## Plasma amino acids in insulin-deprived type 1 diabetes versus non-diabetic adults

Adults with C-peptide-negative type 1 diabetes had insulin stopped for about eight hours, and arterialized venous plasma was collected. Non-diabetic volunteers matched for age and body mass, sampled after an overnight saline infusion, served as the comparison group. Amino acids were quantified by targeted LC-MS/MS after derivatization.

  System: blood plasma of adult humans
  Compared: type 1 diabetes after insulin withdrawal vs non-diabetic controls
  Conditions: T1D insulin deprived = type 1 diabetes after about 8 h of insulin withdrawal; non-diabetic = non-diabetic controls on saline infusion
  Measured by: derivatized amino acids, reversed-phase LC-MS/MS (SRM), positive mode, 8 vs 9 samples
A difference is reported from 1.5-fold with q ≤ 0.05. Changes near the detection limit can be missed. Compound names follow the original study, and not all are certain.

Of 38 compounds compared, 2 were higher and none lower in “T1D insulin deprived” than in “non-diabetic”.

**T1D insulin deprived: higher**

| Molecule | Factor | Replicates agreeing |
| --- | --- | --- |
| Isoleucine | 2-fold | 8/8 |
| Leucine | 1.8-fold | 8/8 |

Leucine and isoleucine are higher during insulin deprivation, reflecting the loss of insulin's restraint on muscle protein breakdown. The groups differ in both disease status and acute insulin lack, so this comparison cannot separate the two. The eight and nine replicates are repeat samples from only seven individuals per group.